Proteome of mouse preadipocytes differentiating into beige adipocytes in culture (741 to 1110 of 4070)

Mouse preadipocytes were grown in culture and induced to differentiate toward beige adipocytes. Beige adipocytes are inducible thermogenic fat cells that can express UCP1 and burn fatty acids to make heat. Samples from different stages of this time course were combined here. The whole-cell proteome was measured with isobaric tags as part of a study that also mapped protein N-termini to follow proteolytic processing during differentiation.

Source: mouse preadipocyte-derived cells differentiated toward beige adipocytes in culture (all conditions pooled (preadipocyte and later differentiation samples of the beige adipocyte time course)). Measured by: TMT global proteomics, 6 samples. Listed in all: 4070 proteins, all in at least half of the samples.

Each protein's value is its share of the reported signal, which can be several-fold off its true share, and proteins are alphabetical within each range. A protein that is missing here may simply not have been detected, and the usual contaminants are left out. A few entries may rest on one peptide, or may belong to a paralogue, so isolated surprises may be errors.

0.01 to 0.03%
Abi1 [Q8CBW3]; Ablim1 [E9Q9D1]; Acot7 [Q91V12]; Acox1 [Q9R0H0]; Actg1 [Q9QZ83]; Acy3 [Q91XE4]; Adam17 [Q9Z0F8]; Afap1 [Q80YS6]; Agpat2 [Q8K3K7]; Ak2 [Q9WTP6]; Akr1a1 [Q9JII6]; Aldh4a1 [Q8CHT0]; Aldh9a1 [Q9JLJ2]; Amacr [O09174]; Amotl2 [Q8K371]; Ankrd17 [Q99NH0]; Anks1a [P59672]; Anxa5 [P48036]; Arhgdia [Q99PT1]; Arhgef2 [Q60875]; Arpp19 [P56212]; Ascc1 [Q9D8Z1]; Atp5f1d [Q9D3D9]; Atp5pb [Q9CQQ7]; Atp6v1e1 [P50518]; Basp1 [Q91XV3].
Bms1 [Q3UYW7]; Bud31 [Q6PGH1]; Calr [P14211]; Caprin1 [Q60865]; Capzb [P47757]; Cav1 [P49817]; Cbfb [Q08024]; Cbx8 [Q9QXV1]; Ccar2 [Q8VDP4]; Ccdc124 [Q9D8X2]; Ccdc50 [Q810U5]; Ccs [Q9WU84]; Cct5 [P80316]; Cd2ap [Q9JLQ0]; Cd36 [Q08857]; Cd44 [P15379]; Cda [P56389]; Cdc37 [Q61081]; Cdkn2c [Q60772]; Cenpv [Q9CXS4]; Cep170 [Q6A065]; Chchd2 [Q9D1L0]; Chchd5 [Q9CQP3]; Chmp4b [Q9D8B3]; Ciapin1 [Q8WTY4]; Ckap5 [A2AGT5].
Clasp2 [Q8BRT1]; Clip1 [Q922J3]; Clip2 [Q9Z0H8]; Cluh [A0A0R4J140]; Clybl [Q8R4N0]; Cmc2 [Q8K199]; Cmtr1 [Q9DBC3]; Cnn2 [Q08093]; Cnpy4 [Q8BQ47]; Col15a1 [O35206]; Copa [Q8CIE6]; Cops7a [Q9CZ04]; Cox4i1 [P19783]; Cpox [P36552]; Creld2 [Q9CYA0]; Crnkl1 [P63154]; Csnk1d [Q9DC28]; Csnk2b [P67871]; Csrp2 [P97314]; Ctsl [P06797]; Dbi [P31786]; Ddx1 [Q91VR5]; Ddx21 [Q9JIK5]; Ddx42 [Q810A7]; Dhx15 [O35286]; Dnajb12 [Q9QYI4].
Dpysl3 [Q62188]; Dstn [Q9R0P5]; Dtymk [P97930]; Dync1i2 [O88487]; Ebag9 [Q9D0V7]; Echs1 [Q8BH95]; Eef1d [P57776]; Efemp2 [Q9WVJ9]; Ehbp1l1 [E9QP49]; Eif1ad [Q3THJ3]; Eif4g2 [Q62448]; Eif5 [P59325]; Eloa [Q8CB77]; Elob [P62869]; Emc10 [Q3TAS6]; Emc7 [Q9EP72]; Epb41l1 [Q9Z2H5]; Eps15l1 [Q60902]; Erbin [Q80TH2]; Erp44 [Q9D1Q6]; Esd [Q9R0P3]; Fam107b [Q3TGF2]; Fbn1 [Q61554]; Fbxo30 [Q8BJL1]; Fhl2 [O70433]; Fkbp10 [Q61576].
Fmr1 [P35922]; Fth1 [P09528]; Fubp1 [Q91WJ8]; Fus [P56959]; Fxr1 [Q61584]; Fxr2 [Q6P5B5]; G3bp2 [P97379]; Galnt2 [Q6PB93]; Glo1 [Q9CPU0]; Gls [D3Z7P3]; Gns [Q8BFR4]; Golga5 [Q9QYE6]; Golgb1 [E9PVZ8]; Gpat3 [Q8C0N2]; Gpd2 [Q64521]; Gpkow [Q56A08]; Gss [P51855]; Gstm1 [P10649]; Gstp1 [P19157]; Gtf2f1 [Q3THK3]; Gtpbp1 [O08582]; Gys1 [Q9Z1E4]; H1-0 [P10922]; Hdgf [P51859]; Hint2 [Q9D0S9]; Hk1 [P17710].
Hmga1 [P17095]; Hs1bp3 [Q3TC93]; Hsp90b1 [P08113]; Idh1 [O88844]; Ifit1 [Q64282]; Ifit2 [Q6GTM0]; Igf2bp3 [Q9CPN8]; Irs1 [P35569]; Itgb5 [O70309]; Itm2b [O89051]; Ivd [Q9JHI5]; Kank2 [Q8BX02]; Kif2a [P28740]; Lama4 [P97927]; Lamc1 [F8VQJ3]; Ldb3 [Q9JKS4]; Lgals3bp [Q07797]; Lgmn [O89017]; Lima1 [Q9ERG0]; Lipe [P54310]; Lox [P28301]; Loxl1 [A0A0R4J0Q4]; Lrrfip1 [Q3UZ39]; Ltbp3 [Q61810]; Luc7l [Q9CYI4]; Luzp1 [Q8R4U7].
Lxn [P70202]; Lypla2 [Q9WTL7]; Map1s [Q8C052]; Map2k4 [P47809]; Mat2b [Q99LB6]; Mbd3 [Q9Z2D8]; Mcm7 [Q61881]; Mcmbp [Q8R3C0]; Mlkl [Q9D2Y4]; Mme [Q61391]; Mprip [Q5SWZ5]; Mrpl27 [Q99N92]; Mrpl52 [Q9D0Y8]; Mrps26 [Q80ZS3]; Msh6 [P54276]; Mtap [Q9CQ65]; Mtch1 [Q791T5]; Mthfd1 [Q922D8]; Mustn1 [Q99JI1]; Mvp [Q9EQK5]; Mxra7 [Q9CZH7]; Myef2 [Q8C854]; Myo18a [Q9JMH9]; Mzt2 [Q9CQ25]; Nab2 [Q61127]; Nasp [Q99MD9].
Naxe [Q8K4Z3]; Ndufaf1 [Q9CWX2]; Ndufb4 [Q9CQC7]; Ndufs6 [P52503]; Nfic [P70255]; Nop2 [Q922K7]; Nosip [Q9D6T0]; Nufip2 [Q5F2E7]; Nup214 [Q80U93]; Nup93 [Q8BJ71]; Nvl [Q9DBY8]; Oas3 [Q8VI93]; Osbp [Q3B7Z2]; Pabpc4 [A3KFU5]; Paip2b [Q91W45]; Park7 [Q99LX0]; Pcm1 [Q9R0L6]; Pcyt2 [Q922E4]; Pdcd6ip [Q9WU78]; Pdlim2 [Q8R1G6]; Pdlim7 [Q3TJD7]; Pds5a [Q6A026]; Pea15 [Q62048]; Pex14 [Q9R0A0]; Pfas [Q5SUR0]; Pfkl [P12382].
Pgls [Q9CQ60]; Phf11 [A6H5X4]; Phf3 [B2RQG2]; Phrf1 [A6H619]; Pir [Q9D711]; Plcl2 [Q8K394]; Plod3 [Q9R0E1]; Pml [Q60953]; Ppcs [Q8VDG5]; Ppig [A2AR02]; Ppil1 [Q9D0W5]; Ppp1r18 [Q8BQ30]; Ppp2cb [P62715]; Ppp2r5a [Q6PD03]; Ppp2r5d [Q7TNL5]; Ppp3ca [P63328]; Prdx3 [P20108]; Prkcsh [O08795]; Prpf38b [Q80SY5]; Prpf4 [Q9DAW6]; Psip1 [Q99JF8]; Psma2 [P49722]; Psma3 [O70435]; Psma6 [Q9QUM9]; Psmc4 [P54775]; Psmd8 [Q9CX56].
Psme3 [P61290]; Psph [Q99LS3]; Ptgfrn [Q9WV91]; Ptpn23 [Q6PB44]; Pum1 [Q80U78]; Pxn [Q8VI36]; Pyurf [Q9D1C3]; Q8C3W1; QNG1 [G3X8U3]; Rabep2 [Q91WG2]; Raly [Q64012]; Ranbp1 [P34022]; Raver1 [Q9CW46]; Rbbp6 [P97868]; Rbm7 [Q9CQT2]; Rbm8a [Q9CWZ3]; Rchy1 [Q9CR50]; Rdx [P26043]; Rfc1 [P35601]; Rgs19 [Q9CX84]; Ripk1 [Q60855]; Rnf181 [Q9CY62]; Rnf213 [E9Q555]; Rnf40 [Q3U319]; Rock2 [P70336]; Rpl22 [P67984].
Rpl35 [Q6ZWV7]; Rpl37 [Q9D823]; Rpl38 [Q9JJI8]; Rpl6 [P47911]; Rpl7 [P14148]; Rps16 [P14131]; Rps8 [P62242]; Rps9 [Q6ZWN5]; Rufy3 [Q9D394]; Ruvbl1 [P60122]; Sash1 [P59808]; Scpep1 [Q920A5]; Sdf2l1 [Q9ESP1]; Sec16a [E9QAT4]; Sephs1 [Q8BH69]; Septin7 [E9Q1G8]; Serpinh1 [P19324]; Sh3bgrl [Q9JJU8]; Sh3pxd2b [A2AAY5]; Slc9a6 [A1L3P4]; Sltm [Q8CH25]; Smarcc1 [P97496]; Smc2 [Q8CG48]; Snrnp70 [Q62376]; Snrpd2 [P62317]; Snrpd3 [P62320].
Snx3 [O70492]; Sowahc [Q8C0J6]; Sp1 [O89090]; Spns1 [Q8R0G7]; Sptlc1 [O35704]; Srsf4 [Q542V3]; Srsf5 [O35326]; Srxn1 [Q9D975]; Ssu72 [Q9CY97]; Stag1 [Q9D3E6]; Stim1 [P70302]; Strip1 [Q8C079]; Sumo2 [P61957]; Supt16h [Q920B9]; Tbca [P48428]; Tbcb [Q9D1E6]; Tcea1 [P10711]; Tex264 [E9Q137]; Tfg [Q8C2C6]; Thbs1 [P35441]; Thoc2 [B1AZI6]; Thumpd1 [Q99J36]; Tln2 [A0A1L1SQ51]; Tmed10 [Q9D1D4]; Tmed9 [Q99KF1]; Tmod3 [Q9JHJ0].
Tmx1 [Q8VBT0]; Top2a [Q01320]; Tpx2 [A2APB8]; Triobp [Q99KW3]; Tssc4 [Q9JHE7]; Ttc1 [Q91Z38]; U2af1 [Q9D883]; Ubap1 [Q8BH48]; Ube2v1 [Q9CZY3]; Ube4b [Q9ES00]; Ufd1 [P70362]; Ufm1 [P61961]; Uqcrc1 [Q9CZ13]; Uqcrq [Q9CQ69]; Usp47 [Q8BY87]; Vbp1 [P61759]; Vcl [Q64727]; Vdac2 [Q60930]; Vdac3 [Q60931]; Vegfa [Q00731]; Vma22 [Q8VE99]; Vps35 [Q9EQH3]; Wdhd1 [A0A0R4J1F8]; Wnk1 [P83741]; Xaf1 [Q5NBU8]; Xpnpep1 [Q6P1B1].
Ybx1 [P62960]; Ythdc1 [E9Q5K9]; Ywhag [P61982]; Zbp1 [Q9QY24]; Zc3h4 [Q6ZPZ3]; Zdhhc5 [Q8VDZ4]; Zfr [O88532]; Znf598 [Q80YR4].

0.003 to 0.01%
Arhgef6 [Q8K4I3]; Bckdha [Q3U3J1]; Brd7 [O88665]; Ccdc88a [Q5SNZ0]; Cdc73 [Q8JZM7]; Chmp6 [P0C0A3]; Ddah2 [Q99LD8]; Ezr [P26040]; Fhl3 [Q9R059]; Flot2 [Q60634]; Fstl1 [Q62356]; Gtf2e1 [Q9D0D5]; Hdhd3 [Q9CYW4]; Ifngr1 [P15261]; Macrod1 [Q922B1]; Nsun2 [Q1HFZ0]; Ppp1r12c [Q3UMT1]; Q8VE95; Septin5 [Q9Z2Q6]; Sirt5 [Q8K2C6]; Slirp [Q9D8T7]; Srrm1 [Q52KI8]; Vta1 [Q9CR26]; Ylpm1 [D3YWX2].